== LOC100060505 (Complement C3) in Equus caballus [A0A3Q2HWQ6] ==

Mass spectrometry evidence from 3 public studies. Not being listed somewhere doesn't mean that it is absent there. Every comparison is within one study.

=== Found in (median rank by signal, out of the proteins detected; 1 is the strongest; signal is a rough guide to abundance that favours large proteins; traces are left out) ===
- dental pulp; #44 of 880 (1 study)
- blood plasma; #18 of 130 (1 study)
- peritoneal fluid; #31 of 100 (1 study)